Title: Caenorhabditis elegans RaBConnectin related (rbc-2)

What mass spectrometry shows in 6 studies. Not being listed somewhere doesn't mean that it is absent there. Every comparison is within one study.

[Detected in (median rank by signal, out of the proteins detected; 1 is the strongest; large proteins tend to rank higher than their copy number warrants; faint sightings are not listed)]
* dauer larva  rank 1900 of 3100 (1 study)
* young adult  rank 3400 of 4900 (1 study)
* whole animal  rank 3900 of 6000 (1 study)

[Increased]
* insoluble protein aggregates from Caenorhabditis elegans | day 6 vs day 0, wild type | 1.6-fold (n=3)
* whole adult C. elegans worms | daf-2(e1370) vs wild type, both at day 15 of adulthood | quantified only in daf-2 day 15 (n=4)

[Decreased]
* whole daf-2(e1370) mutant Caenorhabditis elegans larvae | L3 larvae (exiting dauer) vs dauer larvae | 11-fold (n=3)

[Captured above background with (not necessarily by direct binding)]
* antiserum co-immunoprecipitations from lysate of mixed-stage Caenorhabditis elegans worms | Sip1 pull-down vs pre-immune serum control, at 20 °C | 5.3-fold (n=3)
* antiserum co-immunoprecipitations from lysate of mixed-stage Caenorhabditis elegans worms | Hsp16.2 pull-down vs pre-immune serum control, at 20 °C | 4-fold (n=3)
* antiserum co-immunoprecipitations from lysate of mixed-stage Caenorhabditis elegans worms | Sip1 pull-down vs pre-immune serum control, at 37 °C | 2.4-fold (n=3)
* antiserum co-immunoprecipitations from lysate of mixed-stage Caenorhabditis elegans worms | Hsp16.2 pull-down vs pre-immune serum control, at 37 °C | 2.9-fold (n=3)